Actin related protein 3 (ACTR3), Felis catus [A0ABI7YX96]

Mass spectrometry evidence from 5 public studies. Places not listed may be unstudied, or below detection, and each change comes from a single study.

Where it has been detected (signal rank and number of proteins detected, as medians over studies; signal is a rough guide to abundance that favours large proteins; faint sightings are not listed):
  renal medulla  #220 of 2400 (1 study)
  renal cortex  #320 of 2600 (1 study)
  oocytes  #430 of 3200 (1 study)
  brain  #380 of 1300 (1 study)
  blood serum  #590 of 1600 (1 study)
  connective tissue  #700 of 1800 (1 study)